## Plasmodium falciparum PF3D7_1404000 (DNA-directed RNA polymerase II subunit RPB4, putative) [Q8IM54]

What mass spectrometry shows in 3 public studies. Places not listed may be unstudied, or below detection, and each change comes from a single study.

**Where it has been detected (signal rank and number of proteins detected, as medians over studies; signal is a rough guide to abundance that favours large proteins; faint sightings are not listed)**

- cultured cells: rank 2200 of 3900 (2 studies, 1700 to 2700)
- gametocytes: rank 2600 of 4300 (1 study)
- asexual blood stage (Plasmodium falciparum with Homo sapiens): rank 3400 of 5900 (1 study)